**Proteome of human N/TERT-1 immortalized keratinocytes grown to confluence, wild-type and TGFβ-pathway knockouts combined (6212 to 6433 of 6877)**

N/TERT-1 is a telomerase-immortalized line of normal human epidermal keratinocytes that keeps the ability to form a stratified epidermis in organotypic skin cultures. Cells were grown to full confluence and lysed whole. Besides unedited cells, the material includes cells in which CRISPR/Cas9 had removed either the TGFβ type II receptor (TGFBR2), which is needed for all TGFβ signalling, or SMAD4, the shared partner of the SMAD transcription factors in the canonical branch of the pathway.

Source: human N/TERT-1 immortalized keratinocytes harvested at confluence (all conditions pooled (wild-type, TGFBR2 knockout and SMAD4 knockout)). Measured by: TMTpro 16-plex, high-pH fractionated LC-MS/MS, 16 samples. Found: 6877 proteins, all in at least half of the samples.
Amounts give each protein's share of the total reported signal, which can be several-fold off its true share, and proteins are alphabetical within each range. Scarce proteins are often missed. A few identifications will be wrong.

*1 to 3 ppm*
• Angio-associated migratory cell protein (AAMP)
• Aminoacylase-1 (ACY1)
• LIM domain-containing protein ajuba (AJUBA)
• A-kinase anchor protein 11 (AKAP11)
• Ankyrin repeat domain-containing protein 12 (ANKRD12)
• Serine/threonine-protein phosphatase 6 regulatory ankyrin repeat subunit A (ANKRD28)
• Rho GTPase-activating protein 5 (ARHGAP5)
• Rho guanine nucleotide exchange factor 10 (ARHGEF10)
• Cyclic AMP-dependent transcription factor ATF-1 (ATF1)
• Ataxin-7 (ATXN7)
• Ataxin-7-like protein 3 (ATXN7L3)
• Cell death regulator Aven (AVEN)
• Protein bicaudal D homolog 1 (BICD1)
• Baculoviral IAP repeat-containing protein 5 (BIRC5)
• Bridge-like lipid transfer protein family member 3B (BLTP3B)
• Bone morphogenetic protein receptor type-1A (BMPR1A)
• Protein C10 (C12orf57)
• UPF0688 protein C1orf174 (C1orf174)
• VWFA and cache domain-containing protein 1 (CACHD1)
• Calmodulin-regulated spectrin-associated protein 1 (CAMSAP1)
• Caspase recruitment domain-containing protein 18 (CARD18)
• Coiled-coil domain-containing protein 120 (CCDC120)
• Coiled-coil domain-containing protein 186 (CCDC186)
• Coiled-coil domain-containing protein 28A (CCDC28A)
• Coiled-coil domain-containing protein 77 (CCDC77)
• T-complex protein 1 subunit zeta-2 (CCT6B)
• Cell division cycle-associated protein 2 (CDCA2)
• Cerebellar degeneration-related protein 2 (CDR2)
• Centromere protein M (CENPM)
• Centrosomal protein of 152 kDa (CEP152)
• Centrosomal protein of 164 kDa (CEP164)
• H(+)/Cl(-) exchange transporter 5 (CLCN5)
• H(+)/Cl(-) exchange transporter 6 (CLCN6)
• Metal transporter CNNM2 (CNNM2)
• COMM domain-containing protein 9 (COMMD9)
• CWF19-like protein 1 (CWF19L1)
• Cysteine and histidine-rich protein 1 (CYHR1)
• Cytohesin-1 (CYTH1)
• Disabled homolog 2-interacting protein (DAB2IP)
• DDB1- and CUL4-associated factor 10 (DCAF10)
• dCTP pyrophosphatase 1 (DCTPP1)
• Differentially expressed in FDCP 6 homolog (DEF6)
• C-myc promoter-binding protein (DENND4A)
• Probable ATP-dependent RNA helicase DHX40 (DHX40)
• Protein Dr1 (DR1)
• Dysferlin (DYSF)
• Cilium assembly protein DZIP1 (DZIP1)
• Elongator complex protein 2 (ELP2)
• Limbin (EVC2)
• Fatty-acid amide hydrolase 1 (FAAH)
• Protein fem-1 homolog B (FEM1B)
• FYVE, RhoGEF and PH domain-containing protein 6 (FGD6)
• FHF complex subunit HOOK interacting protein 2A (FHIP2A)
• Bis(5'-adenosyl)-triphosphatase (FHIT)
• Ribitol-5-phosphate transferase FKTN (FKTN)
• Formin-binding protein 1-like (FNBP1L)
• FERM domain-containing protein 4A (FRMD4A)
• Golgi to ER traffic protein 4 homolog (GET4)
• Guanine nucleotide-binding protein-like 1 (GNL1)
• Glucosamine 6-phosphate N-acetyltransferase (GNPNAT1)
• G patch domain-containing protein 2 (GPATCH2)
• GRAM domain-containing protein 2A (GRAMD2A)
• GRIP1-associated protein 1 (GRIPAP1)
• Gasdermin-D (GSDMD)
• Transcription initiation factor IIE subunit beta (GTF2E2)
• General transcription factor IIF subunit 1 (GTF2F1)
• General transcription factor 3C polypeptide 6 (GTF3C6)
• Hyaluronan synthase 3 (HAS3)
• Porphobilinogen deaminase (HMBS)
• Homeodomain-only protein (HOPX)
• NF-kappa-B essential modulator (IKBKG)
• Type II inositol 1,4,5-trisphosphate 5-phosphatase (INPP5B)
• Insulin receptor (INSR)
• Interferon regulatory factor 1 (IRF1)
• Insulin receptor substrate 1 (IRS1)
• Integral membrane protein 2C (ITM2C)
• Protein Jumonji (JARID2)
• Bifunctional arginine demethylase and lysyl-hydroxylase JMJD6 (JMJD6)
• KAT8 regulatory NSL complex subunit 1 (KANSL1)
• Kinesin-like protein KIF3A (KIF3A)
• Krueppel-like factor 13 (KLF13)
• Kallikrein-6 (KLK6)
• N-lysine methyltransferase KMT5A (KMT5A)
• Keratin, type II cuticular Hb1 (KRT81)
• Leukocyte receptor cluster member 9 (LENG9)
• Lipoma-preferred partner (LPP)
• Low-density lipoprotein receptor-related protein 6 (LRP6)
• Repressor of RNA polymerase III transcription MAF1 homolog (MAF1)
• Transcription factor MafG (MAFG)
• Melanoma-associated antigen D1 (MAGED1)
• E3 ubiquitin-protein ligase MARCHF7 (MARCHF7)
• MAP/microtubule affinity-regulating kinase 4 (MARK4)
• Methyl-CpG-binding domain protein 4 (MBD4)
• Histidine protein methyltransferase 1 homolog (METTL18)
• Microfibrillar-associated protein 5 (MFAP5)
• Metallothionein-1E (MT1E)
• MYG1 exonuclease (MYG1)
• NGFI-A-binding protein 1 (NAB1)
• Nuclear receptor coactivator 3 (NCOA3)
• Nuclear envelope integral membrane protein 2 (NEMP2)
• Endoplasmic reticulum membrane sensor NFE2L1 (NFE2L1)
• Transcriptional repressor NF-X1 (NFX1)
• RNA-binding protein NOB1 (NOB1)
• Nuclear receptor-binding protein (NRBP1)
• Nucleoredoxin (NXN)
• NTF2-related export protein 2 (NXT2)
• ORC ubiquitin ligase 1 (OBI1)
• Obscurin-like protein 1 (OBSL1)
• Phosphofurin acidic cluster sorting protein 1 (PACS1)
• POZ-, AT hook-, and zinc finger-containing protein 1 (PATZ1)
• Pecanex-like protein 1 (PCNX1)
• Protein PET117 homolog, mitochondrial (PET117)
• Peroxisomal membrane protein 11C (PEX11G)
• Phosphatase and actin regulator 4 (PHACTR4)
• PHD finger protein 23 (PHF23)
• Phosphorylase b kinase regulatory subunit beta (PHKB)
• GPI alpha-1,4-mannosyltransferase I, stabilizing subunit (PIGX)
• Phosphatidylinositol 4-phosphate 5-kinase type-1 gamma (PIP5K1C)
• Pirin (PIR)
• Cytosolic phospholipase A2 epsilon (PLA2G4E)
• Tissue-type plasminogen activator (PLAT)
• Pleckstrin homology domain-containing family N member 1 (PLEKHN1)
• Polyisoprenoid diphosphate/phosphate phosphohydrolase PLPP6 (PLPP6)
• Mismatch repair endonuclease PMS2 (PMS2)
• Ribonuclease P/MRP protein subunit POP5 (POP5)
• cAMP-dependent protein kinase catalytic subunit gamma (PRKACG)
• Protein kinase C theta type (PRKCQ)
• Protein PRR14L (PRR14L)
• Protein-tyrosine kinase 2-beta (PTK2B)
• PWWP domain-containing DNA repair factor 3A (PWWP3A)
• E3 ubiquitin-protein ligase RAD18 (RAD18)
• RNA-binding protein with multiple splicing (RBPMS)
• RNA exonuclease 1 homolog (REXO1)
• E3 ubiquitin-protein ligase rififylin (RFFL)
• Guanine nucleotide exchange factor subunit RIC1 (RIC1)
• Ras and Rab interactor 1 (RIN1)
• Receptor-interacting serine/threonine-protein kinase 1 (RIPK1)
• E3 ubiquitin-protein ligase RNF25 (RNF25)
• E3 ubiquitin-protein ligase RNF26 (RNF26)
• Ribonucleoside-diphosphate reductase subunit M2 B (RRM2B)
• Epithelial sodium channel subunit alpha (SCNN1A)
• Secernin-1 (SCRN1)
• Serpin B4 (SERPINB4)
• SHC SH2 domain-binding protein 1 (SHCBP1)
• NAD-dependent protein deacylase sirtuin-6 (SIRT6)
• Adenosine 3'-phospho 5'-phosphosulfate transporter 2 (SLC35B3)
• Solute carrier family 4 member 11 (SLC4A11)
• Zinc finger protein SNAI2 (SNAI2)
• Spindlin interactor and repressor of chromatin-binding protein (SPINDOC)
• Protein phosphatase Slingshot homolog 2 (SSH2)
• Afadin- and alpha-actinin-binding protein (SSX2IP)
• Serine/threonine-protein kinase 16 (STK16)
• SUN domain-containing ossification factor (SUCO)
• Transcription initiation factor TFIID subunit 10 (TAF10)
• Tandem C2 domains nuclear protein (TC2N)
• Telomeric repeat-binding factor 1 (TERF1)
• Thimet oligopeptidase (THOP1)
• Mitochondrial import inner membrane translocase subunit Tim17-A (TIMM17A)
• Transmembrane channel-like protein 6 (TMC6)
• Transmembrane protein 106C (TMEM106C)
• Transmembrane protein 51 (TMEM51)
• Transmembrane protease serine 13 (TMPRSS13)
• Tumor necrosis factor receptor superfamily member 10D (TNFRSF10D)
• DNA topoisomerase I, mitochondrial (TOP1MT)
• Apoptosis-stimulating of p53 protein 2 (TP53BP2)
• Tumor protein D53 (TPD52L1)
• Trafficking protein particle complex subunit 1 (TRAPPC1)
• E3 ubiquitin-protein ligase TRIM34 (TRIM34)
• Tripartite motif-containing protein 5 (TRIM5)
• Trophinin (TRO)
• Tetratricopeptide repeat protein 22 (TTC22)
• Speckle targeted PIP5K1A-regulated poly(A) polymerase (TUT1)
• Netrin receptor UNC5B (UNC5B)
• UV radiation resistance-associated gene protein (UVRAG)
• Villin-like protein (VILL)
• Intermembrane lipid transfer protein VPS13B (VPS13B)
• Intermembrane lipid transfer protein VPS13D (VPS13D)
• Vacuolar protein sorting-associated protein 37A (VPS37A)
• Vacuolar protein sorting-associated protein 37B (VPS37B)
• WD and tetratricopeptide repeats protein 1 (WDTC1)
• Threonylcarbamoyl-AMP synthase (YRDC)
• Palmitoyltransferase ZDHHC14 (ZDHHC14)
• Palmitoyltransferase ZDHHC18 (ZDHHC18)
• Zinc finger Y-chromosomal protein (ZFY)
• Zinc finger FYVE domain-containing protein 26 (ZFYVE26)
• Zinc fingers and homeoboxes protein 1 (ZHX1)
• Zinc finger protein 175 (ZNF175)
• Zinc finger protein 184 (ZNF184)
• Zinc finger protein 629 (ZNF629)
• Zinc finger protein 773 (ZNF773)
• Zinc finger protein 865 (ZNF865)
• Zinc finger protein 98 (ZNF98)
• Zinc finger HIT domain-containing protein 1 (ZNHIT1)
• E3 ubiquitin-protein ligase ZNRF2 (ZNRF2)

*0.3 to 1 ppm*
• Tyrosine-protein kinase ABL1 (ABL1)
• Tartrate-resistant acid phosphatase type 5 (ACP5)
• Adenomatous polyposis coli protein (APC)
• Rho guanine nucleotide exchange factor 18 (ARHGEF18)
• Axin-1 (AXIN1)
• Butyrophilin subfamily 3 member A3 (BTN3A3)
• Uncharacterized protein C1orf122 (C1orf122)
• Coronin-2B (CORO2B)
• CBP80/20-dependent translation initiation factor (CTIF)
• Ectonucleotide pyrophosphatase/phosphodiesterase family member 1 (ENPP1)
• Integrin-linked kinase-associated serine/threonine phosphatase 2C (ILKAP)
• Protein IMPACT (IMPACT)
• Leucine-rich repeats and immunoglobulin-like domains protein 2 (LRIG2)
• U7 snRNA-associated Sm-like protein LSm11 (LSM11)
• Multiple C2 and transmembrane domain-containing protein 2 (MCTP2)
• 72 kDa type IV collagenase (MMP2)
• Protein MON2 homolog (MON2)
• Protein MTSS 1 (MTSS1)
• Pre-B-cell leukemia transcription factor 2 (PBX2)
• Ral GTPase-activating protein subunit beta (RALGAPB)
• Sentrin-specific protease 7 (SENP7)
• Spermidine synthase (SRM)
• Tubulin-specific chaperone D (TBCD)
• Transmembrane protein 268 (TMEM268)
• Transmembrane protein 94 (TMEM94)
• UBX domain-containing protein 8 (UBXN8)
• Zinc finger protein 131 (ZNF131)
• Zinc finger protein 236 (ZNF236)